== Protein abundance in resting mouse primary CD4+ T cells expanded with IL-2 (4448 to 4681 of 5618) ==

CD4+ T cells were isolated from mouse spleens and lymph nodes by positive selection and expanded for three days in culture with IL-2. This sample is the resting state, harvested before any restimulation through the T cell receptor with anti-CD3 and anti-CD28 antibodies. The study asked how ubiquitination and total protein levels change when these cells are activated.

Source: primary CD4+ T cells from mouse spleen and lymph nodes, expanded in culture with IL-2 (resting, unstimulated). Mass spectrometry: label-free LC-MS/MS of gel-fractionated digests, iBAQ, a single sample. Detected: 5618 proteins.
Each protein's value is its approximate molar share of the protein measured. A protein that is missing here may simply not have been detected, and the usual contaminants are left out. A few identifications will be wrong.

4448. Tmf1, TATA element modulatory factor [B9EKI3] [4.2 ppm]
4449. Taf12, Transcription initiation factor TFIID subunit 12 [Q8VE65] [4.1 ppm]
4450. Strbp, Spermatid perinuclear RNA-binding protein [Q91WM1] [4.1 ppm]
4451. Fdx1, Adrenodoxin, mitochondrial [P46656] [4.1 ppm]
4452. Esco2, N-acetyltransferase ESCO2 [Q8CIB9] [4.1 ppm]
4453. Vps39, Vam6/Vps39-like protein [Q8R5L3] [4.1 ppm]
4454. Atxn3, Ataxin-3 [Q9CVD2] [4.1 ppm]
4455. Ino80, Chromatin-remodeling ATPase INO80 [Q6ZPV2] [4.1 ppm]
4456. Gpatch1, G patch domain-containing protein 1 [Q9DBM1] [4.1 ppm]
4457. Espl1, Separin [P60330] [4.1 ppm]
4458. Tcf20, Transcription factor 20 [Q9EPQ8] [4.1 ppm]
4459. Ankrd54, Ankyrin repeat domain-containing protein 54 [Q91WK7] [4.1 ppm]
4460. Q8VE95, UPF0598 protein C8orf82 homolog [4.1 ppm]
4461. Timm17a, Mitochondrial import inner membrane translocase subunit Tim17-A [Q9Z0V8] [4.1 ppm]
4462. Nhej1, Non-homologous end-joining factor 1 [Q3KNJ2] [4.1 ppm]
4463. Pag1, Phosphoprotein associated with glycosphingolipid-enriched microdomains 1 [Q3U1F9] [4.1 ppm]
4464. Mterf4, Transcription termination factor 4, mitochondrial [Q8BVN4] [4.1 ppm]
4465. Carnmt1, Carnosine N-methyltransferase [Q80UY1] [4 ppm]
4466. Wipi2, WD repeat domain phosphoinositide-interacting protein 2 [Q80W47] [4 ppm]
4467. Jakmip1, Janus kinase and microtubule-interacting protein 1 [Q8BVL9] [4 ppm]
4468. Pcyt1a/Pcyt1b, Choline-phosphate cytidylyltransferase A [P49586] [4 ppm]
4469. Fam169b, Protein FAM169B [Q8CHT6] [4 ppm]
4470. Znf143, Zinc finger protein 143 [O70230] [4 ppm]
4471. Cep250, Centrosome-associated protein CEP250 [Q60952] [4 ppm]
4472. Dpp7, Dipeptidyl peptidase 2 [Q9ET22] [4 ppm]
4473. Zbtb2, Zinc finger and BTB domain containing 2 [Q3V3W4] [4 ppm]
4474. Kdm2a, Lysine-specific demethylase 2A [P59997] [4 ppm]
4475. Nom1, Nucleolar MIF4G domain-containing protein 1 [Q3UFM5] [4 ppm]
4476. Mcat, Malonyl-CoA-acyl carrier protein transacylase, mitochondrial [Q8R3F5] [4 ppm]
4477. Ankrd46, Ankyrin repeat domain-containing protein 46 [Q8BTZ5] [4 ppm]
4478. Ubl7, Ubiquitin-like protein 7 [Q91W67] [4 ppm]
4479. Ttc5, Tetratricopeptide repeat protein 5 [Q99LG4] [3.9 ppm]
4480. Hectd4, HECT domain E3 ubiquitin protein ligase 4 [E9Q2E4] [3.9 ppm]
4481. Arid4b, AT-rich interactive domain-containing protein 4B [A2CG63] [3.9 ppm]
4482. Slfn2, Schlafen family member 2 [Q9Z0I6] [3.9 ppm]
4483. Nenf, Neudesin [Q9CQ45] [3.9 ppm]
4484. Poglut1, Protein O-glucosyltransferase 1 [Q8BYB9] [3.9 ppm]
4485. Brpf1, Peregrin [B2RRD7] [3.9 ppm]
4486. Lars2, Probable leucine--tRNA ligase, mitochondrial [Q8VDC0] [3.9 ppm]
4487. Cct6b, T-complex protein 1 subunit zeta-2 [Q61390] [3.9 ppm]
4488. Bud13, BUD13 homolog [Q8R149] [3.9 ppm]
4489. Ythdf1, YTH domain-containing family protein 1 [P59326] [3.9 ppm]
4490. Mrps18a, Large ribosomal subunit protein mL66 [Q99N85] [3.9 ppm]
4491. Jak2, Tyrosine-protein kinase JAK2 [Q62120] [3.9 ppm]
4492. Sp140, Sp140 nuclear body protein [Q6NSQ5] [3.9 ppm]
4493. Ldlr, Low-density lipoprotein receptor [P35951] [3.9 ppm]
4494. Cep97, Centrosomal protein of 97 kDa [Q9CZ62] [3.9 ppm]
4495. Bard1, BRCA1-associated RING domain protein 1 [O70445] [3.9 ppm]
4496. Med1, Mediator of RNA polymerase II transcription subunit 1 [Q925J9] [3.8 ppm]
4497. Fibp, Acidic fibroblast growth factor intracellular-binding protein [Q9JI19] [3.8 ppm]
4498. Uvrag, UV radiation resistance-associated protein [Q8K245] [3.8 ppm]
4499. Cyb5r1, NADH-cytochrome b5 reductase 1 [Q9DB73] [3.8 ppm]
4500. Panx1, Pannexin-1 [Q9JIP4] [3.8 ppm]
4501. Ankle2, Ankyrin repeat and LEM domain-containing protein 2 [Q6P1H6] [3.8 ppm]
4502. Slamf6, SLAM family member 6 [Q9ET39] [3.8 ppm]
4503. Inf2, Inverted formin-2 [Q0GNC1] [3.8 ppm]
4504. Bach2, Transcription regulator protein BACH2 [P97303] [3.8 ppm]
4505. Gemin6, Gem-associated protein 6 [Q9CX53] [3.8 ppm]
4506. Usp36, Ubiquitin carboxyl-terminal hydrolase 36 [B1AQJ2] [3.8 ppm]
4507. Trappc13, Trafficking protein particle complex subunit 13 [Q3TIR1] [3.8 ppm]
4508. Wdr44, WD repeat-containing protein 44 [Q6NVE8] [3.8 ppm]
4509. Mtmr9, Myotubularin-related protein 9 [Q9Z2D0] [3.8 ppm]
4510. Vamp2, Vesicle-associated membrane protein 2 [P63044] [3.8 ppm]
4511. Tbc1d10a, TBC1 domain family member 10A [P58802] [3.8 ppm]
4512. Gtf2h3, General transcription factor IIH subunit 3 [Q8VD76] [3.8 ppm]
4513. Nlrc5, Protein NLRC5 [C3VPR6] [3.8 ppm]
4514. Rabif, Guanine nucleotide exchange factor MSS4 [Q91X96] [3.8 ppm]
4515. Ubn2, Ubinuclein-2 [Q80WC1] [3.8 ppm]
4516. Trmt11, tRNA (guanine(10)-N(2))-methyltransferase TRMT11 [Q9CWH5] [3.8 ppm]
4517. Rgs3, Regulator of G-protein signaling 3 [Q9DC04] [3.8 ppm]
4518. Zdhhc20, Palmitoyltransferase ZDHHC20 [Q5Y5T1] [3.8 ppm]
4519. Gstp3, Glutathione S-transferase [Q8VC73] [3.8 ppm]
4520. Srfbp1, Serum response factor-binding protein 1 [Q9CZ91] [3.7 ppm]
4521. Cyfip1, Cytoplasmic FMR1-interacting protein 1 [Q7TMB8] [3.7 ppm]
4522. Mgat2, Alpha-1,6-mannosyl-glycoprotein 2-beta-N-acetylglucosaminyltransferase [Q921V5] [3.7 ppm]
4523. Phf8, Histone lysine demethylase PHF8 [Q80TJ7] [3.7 ppm]
4524. Nudt7, Peroxisomal coenzyme A diphosphatase NUDT7 [Q99P30] [3.7 ppm]
4525. Znf574, Zinc finger protein 574 [Q8BY46] [3.7 ppm]
4526. Gramd4, GRAM domain-containing protein 4 [Q8CB44] [3.7 ppm]
4527. Kct2, Keratinocyte-associated transmembrane protein 2 [Q8K201] [3.7 ppm]
4528. Dhx34, Probable ATP-dependent RNA helicase DHX34 [Q9DBV3] [3.7 ppm]
4529. Ndufaf4, NADH dehydrogenase [ubiquinone] 1 alpha subcomplex assembly factor 4 [Q9D1H6] [3.7 ppm]
4530. Mgme1, Mitochondrial genome maintenance exonuclease 1 [Q9CXC3] [3.7 ppm]
4531. Wdr83, WD repeat domain-containing protein 83 [Q9DAJ4] [3.7 ppm]
4532. Usp33, Ubiquitin carboxyl-terminal hydrolase 33 [Q8R5K2] [3.7 ppm]
4533. Fam210a, Protein FAM210A [Q8BGY7] [3.7 ppm]
4534. Ndc80, Kinetochore protein NDC80 homolog [Q9D0F1] [3.7 ppm]
4535. Wnk3, Serine/threonine-protein kinase WNK3 [Q80XP9] [3.7 ppm]
4536. Ddrgk1, DDRGK domain-containing protein 1 [Q80WW9] [3.7 ppm]
4537. Cog1, Conserved oligomeric Golgi complex subunit 1 [Q9Z160] [3.7 ppm]
4538. Gstm1, Glutathione S-transferase Mu 1 [P10649] [3.7 ppm]
4539. Parl, Presenilin-associated rhomboid-like protein, mitochondrial [Q5XJY4] [3.7 ppm]
4540. Fam78a, Protein FAM78A [Q8C552] [3.7 ppm]
4541. Txnl4b, Thioredoxin-like protein 4B [Q8BUH1] [3.7 ppm]
4542. Dipk2a, Divergent protein kinase domain 2A [Q3USZ8] [3.6 ppm]
4543. Polb, DNA polymerase beta [Q8K409] [3.6 ppm]
4544. Dvl2, Segment polarity protein dishevelled homolog DVL-2 [Q60838] [3.6 ppm]
4545. Dpcd, Protein DPCD [Q8BPA8] [3.6 ppm]
4546. Sp4, Transcription factor Sp4 [Q62445] [3.6 ppm]
4547. Tm9sf1, Transmembrane 9 superfamily member 1 [Q9DBU0] [3.6 ppm]
4548. Prkra, Interferon-inducible double-stranded RNA-dependent protein kinase activator A [Q9WTX2] [3.6 ppm]
4549. Map3k4, Mitogen-activated protein kinase kinase kinase 4 [O08648] [3.6 ppm]
4550. Rgs19, Regulator of G-protein signaling 19 [Q9CX84] [3.6 ppm]
4551. Fau, Ubiquitin-like FUBI-ribosomal protein eS30 fusion protein [P62862] [3.6 ppm]
4552. Kif18b, Kinesin-like protein KIF18B [Q6PFD6] [3.6 ppm]
4553. Vhl, von Hippel-Lindau disease tumor suppressor [P40338] [3.6 ppm]
4554. Gabarapl2, Gamma-aminobutyric acid receptor-associated protein-like 2 [P60521] [3.6 ppm]
4555. Tefm, Transcription elongation factor, mitochondrial [Q5SSK3] [3.6 ppm]
4556. Ifi203, Interferon activated gene 203 [E9QAN9] [3.5 ppm]
4557. Ctbs, Di-N-acetylchitobiase [Q8R242] [3.5 ppm]
4558. Haus7, HAUS augmin-like complex subunit 7 [Q8BKT8] [3.5 ppm]
4559. Tonsl, Tonsoku-like protein [Q6NZL6] [3.5 ppm]
4560. Tbpl1, TATA box-binding protein-like 1 [P62340] [3.5 ppm]
4561. Pus7l, Pseudouridylate synthase PUS7L [Q8CE46] [3.5 ppm]
4562. Supv3l1, ATP-dependent RNA helicase SUPV3L1, mitochondrial [Q80YD1] [3.5 ppm]
4563. Rdh14, Retinol dehydrogenase 14 [Q9ERI6] [3.5 ppm]
4564. Gtpbp8, GTP-binding protein 8 [Q9CY28] [3.5 ppm]
4565. Katna1, Katanin p60 ATPase-containing subunit A1 [Q9WV86] [3.5 ppm]
4566. Nefh, Neurofilament heavy polypeptide [P19246] [3.5 ppm]
4567. Acsf3, Malonate--CoA ligase ACSF3, mitochondrial [Q3URE1] [3.5 ppm]
4568. Ralgapa1, Ral GTPase-activating protein subunit alpha-1 [Q6GYP7] [3.5 ppm]
4569. Tent4b, Terminal nucleotidyltransferase 4B [Q68ED3] [3.5 ppm]
4570. Khnyn, Protein KHNYN [Q80U38] [3.5 ppm]
4571. Med29, Mediator of RNA polymerase II transcription subunit 29 [Q9DB91] [3.5 ppm]
4572. Armh3, Armadillo-like helical domain-containing protein 3 [Q6PD19] [3.5 ppm]
4573. Coa3, Cytochrome c oxidase assembly factor 3 homolog, mitochondrial [Q9D2R6] [3.5 ppm]
4574. Chmp2b, Charged multivesicular body protein 2b [Q8BJF9] [3.5 ppm]
4575. Gse1, Genetic suppressor element 1 [Q3U3C9] [3.5 ppm]
4576. Aspm, Abnormal spindle-like microcephaly-associated protein homolog [Q8CJ27] [3.5 ppm]
4577. Coq3, Ubiquinone biosynthesis O-methyltransferase, mitochondrial [Q8BMS4] [3.5 ppm]
4578. Ccnc, Cyclin-C [Q62447] [3.5 ppm]
4579. Capn7, Calpain-7 [Q9R1S8] [3.5 ppm]
4580. Spg7, Mitochondrial inner membrane m-AAA protease component paraplegin [Q3ULF4] [3.5 ppm]
4581. Usp8, Ubiquitin carboxyl-terminal hydrolase 8 [Q80U87] [3.4 ppm]
4582. Cep170, Centrosomal protein of 170 kDa [Q6A065] [3.4 ppm]
4583. Pcyox1, Prenylcysteine oxidase 1 [Q9CQF9] [3.4 ppm]
4584. Fech, Ferrochelatase, mitochondrial [P22315] [3.4 ppm]
4585. Wdr73, Integrator complex assembly factor WDR73 [Q9CWR1] [3.4 ppm]
4586. Znf830, Zinc finger protein 830 [Q8R1N0] [3.4 ppm]
4587. Gk, Glycerol kinase [Q64516] [3.4 ppm]
4588. Jmjd1c, Probable JmjC domain-containing histone demethylation protein 2C [Q69ZK6] [3.4 ppm]
4589. Vwa8, von Willebrand factor A domain-containing protein 8 [Q8CC88] [3.4 ppm]
4590. Smarcal1, SWI/SNF-related matrix-associated actin-dependent regulator of chromatin subfamily A-like protein 1 [Q8BJL0] [3.4 ppm]
4591. Supt3, SPT3, SAGA and STAGA complex component [Q8BVY4] [3.4 ppm]
4592. Atf7, Cyclic AMP-dependent transcription factor ATF-7 [Q8R0S1] [3.4 ppm]
4593. Crocc2, Ciliary rootlet coiled-coil protein 2 [F6XLV1] [3.4 ppm]
4594. Osbpl9, Oxysterol-binding protein-related protein 9 [A2A8Z1] [3.4 ppm]
4595. Adat1, tRNA-specific adenosine deaminase 1 [Q9JHI2] [3.4 ppm]
4596. Stk38l, Serine/threonine-protein kinase 38-like [Q7TSE6] [3.4 ppm]
4597. Tbcel, Tubulin-specific chaperone cofactor E-like protein [Q8C5W3] [3.4 ppm]
4598. Ubxn2a, UBX domain-containing protein 2A [Q99KJ0] [3.4 ppm]
4599. Ell, RNA polymerase II elongation factor ELL [O08856] [3.4 ppm]
4600. Rcbtb2, RCC1 and BTB domain-containing protein 2 [Q99LJ7] [3.4 ppm]
4601. Fam221a, Protein FAM221A [Q8C790] [3.4 ppm]
4602. Cnn3, Calponin-3 [Q9DAW9] [3.4 ppm]
4603. Lhpp, Phospholysine phosphohistidine inorganic pyrophosphate phosphatase [Q9D7I5] [3.4 ppm]
4604. Lin37, Protein lin-37 homolog [Q9D8N6] [3.4 ppm]
4605. Ubash3b, Ubiquitin-associated and SH3 domain-containing protein B [Q8BGG7] [3.3 ppm]
4606. Rab43, Ras-related protein Rab-43 [Q8CG50] [3.3 ppm]
4607. Cpped1, Serine/threonine-protein phosphatase CPPED1 [Q8BFS6] [3.3 ppm]
4608. Fbxl8, F-box/LRR-repeat protein 8 [Q8CIG9] [3.3 ppm]
4609. 1700025G04Rik, Uncharacterized protein C1orf21 homolog [Q8K207] [3.3 ppm]
4610. Fsaf1, 40S small subunit processome assembly factor 1 [Q8CIL4] [3.3 ppm]
4611. Rnf14, E3 ubiquitin-protein ligase RNF14 [Q9JI90] [3.3 ppm]
4612. Dnajc21, DnaJ homolog subfamily C member 21 [E9Q8D0] [3.3 ppm]
4613. Prmt7, Protein arginine N-methyltransferase 7 [Q922X9] [3.3 ppm]
4614. Nsun5, 28S rRNA (cytosine-C(5))-methyltransferase [Q8K4F6] [3.3 ppm]
4615. Gbf1, Golgi-specific brefeldin A-resistance guanine nucleotide exchange factor 1 [Q6DFZ1] [3.3 ppm]
4616. Vav3, Guanine nucleotide exchange factor VAV3 [Q9R0C8] [3.3 ppm]
4617. Aff3, AF4/FMR2 family member 3 [P51827] [3.3 ppm]
4618. Ogfod1, Prolyl 3-hydroxylase OGFOD1 [Q3U0K8] [3.3 ppm]
4619. Junb, Transcription factor JunB [P09450] [3.3 ppm]
4620. Ccnd2, G1/S-specific cyclin-D2 [P30280] [3.3 ppm]
4621. Wdr45b, WD repeat domain phosphoinositide-interacting protein 3 [Q9CR39] [3.3 ppm]
4622. Ahcyl1, S-adenosylhomocysteine hydrolase-like protein 1 [Q80SW1] [3.3 ppm]
4623. Fbxo38, F-box only protein 38 [Q8BMI0] [3.3 ppm]
4624. Rexo4, RNA exonuclease 4 [Q6PAQ4] [3.3 ppm]
4625. Cmpk2, UMP-CMP kinase 2, mitochondrial [Q3U5Q7] [3.3 ppm]
4626. Wdr11, WD repeat-containing protein 11 [Q8K1X1] [3.3 ppm]
4627. Ttpal, Alpha-tocopherol transfer protein-like [Q9D3D0] [3.3 ppm]
4628. Hax1, HCLS1-associated protein X-1 [O35387] [3.3 ppm]
4629. Gprin3, G protein-regulated inducer of neurite outgrowth 3 [Q8BWS5] [3.3 ppm]
4630. Pde3b, cGMP-inhibited 3',5'-cyclic phosphodiesterase 3B [Q61409] [3.3 ppm]
4631. Gpatch11, G patch domain-containing protein 11 [Q3UFS4] [3.3 ppm]
4632. Yju2, Splicing factor YJU2 [Q9D6J3] [3.2 ppm]
4633. Slain1, SLAIN motif-containing protein 1 [Q68FF7] [3.2 ppm]
4634. Taf5l, TAF5-like RNA polymerase II p300/CBP-associated factor-associated factor 65 kDa subunit 5L [Q91WQ5] [3.2 ppm]
4635. L1cam, Neural cell adhesion molecule L1 [P11627] [3.2 ppm]
4636. Nek6, Serine/threonine-protein kinase Nek6 [Q9ES70] [3.2 ppm]
4637. Aebp2, Zinc finger protein AEBP2 [Q9Z248] [3.2 ppm]
4638. Dmxl1, DmX-like protein 1 [Q6PNC0] [3.2 ppm]
4639. Srd5a3, Polyprenal reductase [Q9WUP4] [3.2 ppm]
4640. Arnt, Aryl hydrocarbon receptor nuclear translocator [P53762] [3.2 ppm]
4641. Spast, Spastin [Q9QYY8] [3.2 ppm]
4642. Wrap53, Telomerase Cajal body protein 1 [Q8VC51] [3.2 ppm]
4643. Pex3, Peroxisomal biogenesis factor 3 [Q9QXY9] [3.2 ppm]
4644. Zyg11b, Protein zyg-11 homolog B [Q3UFS0] [3.2 ppm]
4645. Rbm12b2, RNA-binding protein 12B-B [Q66JV4] [3.2 ppm]
4646. Eloa, Elongin-A [Q8CB77] [3.2 ppm]
4647. Pank4, 4'-phosphopantetheine phosphatase [Q80YV4] [3.2 ppm]
4648. Tfeb, Transcription factor EB [Q9R210] [3.2 ppm]
4649. Cdc45, Cell division control protein 45 homolog [Q9Z1X9] [3.2 ppm]
4650. Tlk1, Serine/threonine-protein kinase tousled-like 1 [Q8C0V0] [3.2 ppm]
4651. Aurka, Aurora kinase A [P97477] [3.2 ppm]
4652. Kif3b, Kinesin-like protein KIF3B [Q61771] [3.2 ppm]
4653. Ncoa6, Nuclear receptor coactivator 6 [Q9JL19] [3.2 ppm]
4654. Man1a1, Mannosyl-oligosaccharide 1,2-alpha-mannosidase IA [P45700] [3.2 ppm]
4655. Chchd4, Mitochondrial intermembrane space import and assembly protein 40 [Q8VEA4] [3.2 ppm]
4656. Erc1, ELKS/Rab6-interacting/CAST family member 1 [Q99MI1] [3.2 ppm]
4657. Pdlim5, PDZ and LIM domain protein 5 [Q8CI51] [3.2 ppm]
4658. Klc4, Kinesin light chain 4 [Q9DBS5] [3.2 ppm]
4659. Cryzl1, Quinone oxidoreductase-like protein 1 [Q921W4] [3.2 ppm]
4660. Cth, Cystathionine gamma-lyase [Q8VCN5] [3.2 ppm]
4661. Isg20l2, Interferon-stimulated 20 kDa exonuclease-like 2 [Q3U1G5] [3.2 ppm]
4662. Tmem87a, Transmembrane protein 87A [Q8BXN9] [3.2 ppm]
4663. Ska3, SKA complex subunit 3 [Q8C263] [3.2 ppm]
4664. Llgl1, Lethal(2) giant larvae protein homolog 1 [Q80Y17] [3.2 ppm]
4665. Ssh2, Protein phosphatase Slingshot homolog 2 [Q5SW75] [3.2 ppm]
4666. Cnot4, CCR4-NOT transcription complex subunit 4 [Q8BT14] [3.2 ppm]
4667. Pnisr, Arginine/serine-rich protein PNISR [A2AJT4] [3.2 ppm]
4668. Pigu, GPI-anchor transamidase component PIGU [Q8K358] [3.1 ppm]
4669. Dph7, Diphthine methyltransferase [Q9CYU6] [3.1 ppm]
4670. Raf1, RAF proto-oncogene serine/threonine-protein kinase [Q99N57] [3.1 ppm]
4671. Gcfc2, Intron Large complex component GCFC2 [Q8BKT3] [3.1 ppm]
4672. Mink1, Misshapen-like kinase 1 [Q9JM52] [3.1 ppm]
4673. Cfap298, Cilia- and flagella-associated protein 298 [Q8BL95] [3.1 ppm]
4674. Gnl3l, Guanine nucleotide-binding protein-like 3-like protein [Q6PGG6] [3.1 ppm]
4675. Mrpl47, Large ribosomal subunit protein uL29m [Q8K2Y7] [3.1 ppm]
4676. Fdx2, Ferredoxin-2, mitochondrial [Q9CPW2] [3.1 ppm]
4677. Tollip, Toll-interacting protein [Q9QZ06] [3.1 ppm]
4678. Jagn1, Protein jagunal homolog 1 [Q5XKN4] [3.1 ppm]
4679. Tmem230, Transmembrane protein 230 [Q8CIB6] [3.1 ppm]
4680. Nnt, NAD(P) transhydrogenase, mitochondrial [Q61941] [3.1 ppm]
4681. Erlec1, Endoplasmic reticulum lectin 1 [Q8VEH8] [3.1 ppm]